MBD11 – Methyl-CpG-binding domain-containing protein 11 in Arabidopsis thaliana [Q9LW00]

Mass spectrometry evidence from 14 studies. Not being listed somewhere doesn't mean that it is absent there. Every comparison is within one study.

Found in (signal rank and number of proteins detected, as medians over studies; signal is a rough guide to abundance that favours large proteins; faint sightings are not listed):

* dry seed; no. 1200 of 2800 (1 study)
* leaf epidermis (Arabidopsis thaliana with Fusarium graminearum); no. 1600 of 3600 (1 study)
* whole plant; no. 2400 of 7300 (2 studies, 2000 to 2900)
* leaf epidermis; no. 1800 of 3700 (1 study)
* leaf; no. 2200 of 3700 (1 study)
* seed; no. 2600 of 4400 (2 studies, 720 to 4600)
* seedling; no. 4200 of 6300 (3 studies, 2800 to 4200)

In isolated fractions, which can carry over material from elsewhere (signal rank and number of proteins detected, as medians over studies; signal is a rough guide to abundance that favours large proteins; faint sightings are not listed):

* seed, monosomes; no. 1800 of 6300 (1 study)

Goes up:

* seeds of Arabidopsis thaliana accession Cvi-0 vs seeds of Arabidopsis thaliana accession Col-0; Cvi-0 vs Col-0, imbibed seeds, monosomal fraction: 4.2-fold (n=3)
* seeds of Arabidopsis thaliana accession Cvi-0 vs seeds of Arabidopsis thaliana accession Col-0; Cvi-0 vs Col-0, imbibed seeds, polysomal fraction: 4.6-fold (n=3)
* seedlings of Arabidopsis thaliana Col-0; 150 mM NaCl for 2 days vs untreated, in Col-0: 1.8-fold (n=3)
* 12-day-old Arabidopsis thaliana seedlings; snap33-1 mutant vs wild type: 1.7-fold (n=3)

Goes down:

* seeds of Arabidopsis thaliana accession Col-0; imbibed (48 h) vs freshly harvested seeds, polysomal fraction: 7.2-fold (n=3)
* Arabidopsis thaliana plants; carbon starvation vs control with carbon, in atg5 knockout: 8.5-fold (n=4)

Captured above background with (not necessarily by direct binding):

* biotin-labelled streptavidin pull-downs from transgenic Arabidopsis thaliana seedlings expressing nuclear TurboID-YFP; histone H2B-TurboID pull-down vs nuclear TurboID-YFP control: 9.1-fold (n=3)